== Brox, BRO1 domain-containing protein BROX, Mus musculus (entries 1 to 154 of 309) ==

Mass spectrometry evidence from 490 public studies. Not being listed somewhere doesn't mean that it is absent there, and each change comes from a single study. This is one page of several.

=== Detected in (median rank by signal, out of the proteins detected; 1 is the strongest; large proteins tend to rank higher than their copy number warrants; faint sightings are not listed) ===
primary neurons; rank 1000 of 9200 (1 study)
cortical neurons (Mus musculus with West Nile virus); rank 830 of 4800 (1 study)
inhibitory forebrain neurons; rank 760 of 3800 (1 study)
tenocytes; rank 1000 of 6200 (1 study)
embryonic cerebral cortex; rank 1000 of 6200 (2 studies, 980 to 1000)
peripheral nerve; rank 710 of 2900 (1 study)
bone marrow-derived macrophages (Mus musculus with Mycobacterium avium); rank 620 of 2100 (1 study)
muscle stem cells; rank 1100 of 5900 (2 studies, 220 to 1900)
macrophages; rank 1100 of 5500 (2 studies, 860 to 1300)
late 2-cell embryo; rank 1100 of 5200 (2 studies, 900 to 1200)
cultured microglia; rank 1300 of 7000 (1 study)
forebrain; rank 1300 of 7600 (1 study)
cortical neurons; rank 1200 of 5500 (7 studies, 1000 to 2300)
sciatic nerve; rank 1200 of 5500 (6 studies, 780 to 2100)
hippocampal neurons; rank 1500 of 7300 (2 studies, 1100 to 1800)
Hoxb8-derived macrophages; rank 1200 of 5100 (2 studies, 920 to 1500)
oocytes and preimplantation embryos; rank 890 of 2600 (1 study)
glomeruli; rank 1700 of 9700 (1 study)
granulosa cells; rank 990 of 3200 (1 study)
mast cells; rank 1400 of 6600 (1 study)
NSC-34 cells; rank 1400 of 6300 (1 study)
nucleus pulposus; rank 1200 of 4300 (1 study)
MutuDC cells; rank 1500 of 6400 (1 study)
pericytes; rank 1300 of 5000 (1 study)
4-cell embryo; rank 1100 of 3600 (2 studies)
Paneth cells; rank 1300 of 4600 (1 study)
C2C12 cells; rank 1500 of 6100 (2 studies, 1400 to 1600)
bone marrow-derived macrophages; rank 1200 of 4300 (12 studies, middle half 1000 to 1500)
thymus; rank 1700 of 7800 (3 studies, 1400 to 2500)
late 1-cell embryo; rank 1400 of 5200 (2 studies, 1300 to 1500)
gonadal white adipocytes; rank 1700 of 7600 (1 study)
MII oocytes; rank 1400 of 5200 (2 studies)
reticulocytes; rank 880 of 2000 (1 study)
lens fiber cells; rank 940 of 2300 (1 study)
dorsal root ganglion; rank 1800 of 7900 (3 studies, 1300 to 2100)
IMG microglial cells; rank 1800 of 7700 (2 studies, 1700 to 1900)
cortical cultures; rank 1300 of 4200 (1 study)
preosteoclasts; rank 1500 of 5600 (1 study)
ventral tegmental area; rank 1200 of 3200 (1 study)
primary myoblasts; rank 1700 of 6000 (1 study)
colon (Mus musculus with Citrobacter rodentium); rank 1500 of 4700 (1 study)
morula; rank 1400 of 4300 (2 studies, 1400 to 1500)
Paneth cells (Mus musculus with Salmonella enterica); rank 1500 of 4600 (1 study)
N9 microglia; rank 1800 of 6300 (1 study)
microglia; rank 1700 of 5600 (10 studies, middle half 1400 to 1900)
LM3 cells; rank 1700 of 5800 (1 study)
Neuro-2a cells; rank 1900 of 7200 (2 studies, 920 to 2900)
blood basophils; rank 1400 of 3700 (1 study)
lung adenocarcinoma cells; rank 1700 of 5500 (1 study)
neuroblastoma tumor; rank 2100 of 8200 (2 studies, 1100 to 3000)
brainstem; rank 1600 of 5000 (2 studies, 1600 to 1700)
cortical cultures (Mus musculus with Human alphaherpesvirus 1); rank 1500 of 4100 (1 study)
blood plasma; rank 1100 of 2400 (1 study)
cortical astrocytes; rank 1900 of 6500 (1 study)
olfactory bulb; rank 1600 of 4800 (2 studies, 1400 to 1900)
paw skin; rank 2000 of 6900 (2 studies, 1800 to 2200)
spinal cord macrophages; rank 2200 of 8400 (1 study)
spinal cord neural stem cells; rank 1800 of 5400 (1 study)
embryo head; rank 2100 of 7400 (1 study)
2-cell embryo; rank 1100 of 1800 (2 studies, 980 to 1200)
cerebellum; rank 1900 of 5700 (8 studies, middle half 1500 to 2300)
8-cell embryo; rank 1300 of 2400 (3 studies, 760 to 1300)
lymph node fibroblastic reticular cells; rank 1300 of 2800 (1 study)
pluripotent stem cells; rank 2100 of 7000 (1 study)
B16 cells; rank 1900 of 5600 (1 study)
BMA3.1A7 cells; rank 1900 of 5500 (1 study)
jejunum; rank 2100 of 6700 (2 studies, 2100 to 2200)
calvarial osteoblasts; rank 1800 of 4800 (1 study)
podocytes; rank 1900 of 5500 (2 studies, 1900 to 2000)
full-grown oocytes; rank 1700 of 4200 (1 study)
lung fibroblasts; rank 2200 of 7100 (1 study)
iKras PDAC cells; rank 1900 of 5100 (1 study)
mammary tumor cells; rank 1400 of 2700 (1 study)
fibroblasts; rank 2300 of 7900 (1 study)
pancreatic islets; rank 2000 of 5900 (5 studies, 1300 to 2700)
mini-oocytes; rank 2100 of 6000 (1 study)
lens; rank 1500 of 3100 (2 studies, 1400 to 1600)
lung tumor; rank 1800 of 4400 (1 study)
cultured hippocampal neurons; rank 1800 of 4400 (1 study)
Ba/F3 cells; rank 2100 of 5700 (1 study)
right atrium; rank 2000 of 5500 (2 studies, 1800 to 2200)
spinal cord; rank 1600 of 3400 (4 studies, 1500 to 1800)
oocytes; rank 1700 of 3600 (4 studies, 1300 to 3600)
J774A.1 cells; rank 2100 of 5900 (1 study)
alveolar macrophages; rank 1800 of 4000 (1 study)
BV-2 cells; rank 2200 of 6100 (4 studies, 1400 to 2900)
cerebral cortex; rank 2300 of 6600 (9 studies, middle half 2100 to 3100)
left atrium; rank 2000 of 5300 (2 studies, 1800 to 2300)
bone marrow-derived dendritic cells; rank 1600 of 3200 (1 study)
1-cell embryo; rank 1400 of 2500 (1 study)
marginal zone B cells; rank 2000 of 4900 (1 study)
splenic marginal zone B cells; rank 2000 of 4900 (1 study)
gastric epithelial cells; rank 1900 of 4400 (1 study)
skin fibroblasts; rank 2100 of 5400 (1 study)
neocortex; rank 2000 of 5100 (1 study)
splenic red pulp macrophages; rank 2300 of 6400 (1 study)
bone marrow inflammatory monocytes; rank 2400 of 6700 (1 study)
B16-F10 cells; rank 2500 of 7400 (1 study)
thoracic aorta; rank 2600 of 7900 (1 study)
MEF cells; rank 2100 of 5100 (1 study)
right ventricle; rank 2100 of 4900 (3 studies, 2000 to 2800)
Hepa 1-6 cells; rank 2300 of 6100 (2 studies, 2200 to 2500)
colon epithelium (Mus musculus with Citrobacter rodentium); rank 2400 of 6300 (1 study)
CD8+ T cells; rank 2500 of 6800 (9 studies, middle half 2300 to 3000)
RAW264.7 cells; rank 2200 of 5300 (3 studies, 1900 to 3500)
skin; rank 2300 of 5500 (2 studies, 1700 to 2800)
cortico-hippocampal neurons; rank 1900 of 3800 (1 study)
left ventricle; rank 2100 of 4800 (3 studies, 2100 to 3500)
immortalized bone marrow-derived macrophages; rank 2200 of 5100 (3 studies, 1100 to 2400)
diaphragm; rank 2400 of 6100 (1 study)
astrocytes; rank 2600 of 6800 (2 studies, 1900 to 3200)
embryonic fibroblasts; rank 2500 of 6500 (17 studies, middle half 1800 to 2800)
GT1-7 cells; rank 1900 of 3700 (1 study)
neural progenitor cells; rank 2100 of 4600 (2 studies, 1100 to 3100)
LLC cells; rank 2300 of 5500 (1 study)
bEnd.3 cells; rank 2300 of 5300 (2 studies, 1800 to 2700)
liver sinusoidal endothelial cells; rank 2500 of 6500 (1 study)
distal colon; rank 2500 of 6000 (1 study)
brain; rank 2500 of 5900 (28 studies, middle half 2100 to 3000)
peritoneal macrophages; rank 2600 of 6800 (1 study)
thalamus; rank 3000 of 8800 (1 study)
spermatocytes; rank 2700 of 7000 (1 study)
γδT17 cells; rank 2500 of 6100 (1 study)
saliva; rank 1700 of 2700 (1 study)
proximal colon; rank 2500 of 5900 (1 study)
spinal cord stem cell cultures; rank 2300 of 4900 (1 study)
NIH-3T3 cells; rank 2500 of 5700 (5 studies, 1200 to 3500)
muscle-tendon junction; rank 1900 of 3400 (1 study)
colon; rank 2900 of 7500 (5 studies, 2600 to 3800)
hypothalamus; rank 2600 of 6000 (3 studies, 1300 to 3900)
peritoneal mast cells; rank 2300 of 4700 (1 study)
embryo; rank 2500 of 5400 (2 studies, 1300 to 3600)
ileum; rank 2600 of 6100 (1 study)
visceral adipose tissue; rank 3200 of 8700 (1 study)
bone marrow neutrophils; rank 2200 of 4200 (1 study)
testis; rank 3000 of 7800 (4 studies, 2400 to 4600)
spleen; rank 3000 of 7500 (9 studies, middle half 2600 to 4200)
mIMCD3 cells; rank 2500 of 5400 (1 study)
lymph node T cells; rank 2900 of 7000 (1 study)
ML-1 cells; rank 2900 of 7000 (1 study)
subcutaneous adipose tissue; rank 3200 of 8700 (1 study)
AML12 cells; rank 2600 of 5800 (2 studies, 2500 to 2800)
lung neutrophils; rank 2200 of 4200 (1 study)
bone marrow; rank 3000 of 7600 (2 studies, 2600 to 3400)
corpus callosum; rank 2500 of 5100 (2 studies, 2200 to 2800)
CD4+ T cells; rank 2900 of 7100 (7 studies, 2500 to 3600)
hepatoma cells; rank 3200 of 8600 (1 study)
pancreatic cancer cells; rank 2900 of 7100 (1 study)
NCU10K cells; rank 2100 of 3600 (1 study)
stomach; rank 3100 of 7700 (3 studies, 2900 to 4500)
glomerulus; rank 2300 of 4200 (3 studies, 2100 to 2300)
3T3-L1 adipocytes; rank 1900 of 3000 (1 study)
MH22a cells; rank 2800 of 6300 (1 study)
prefrontal cortex; rank 2600 of 5600 (4 studies, 2200 to 3800)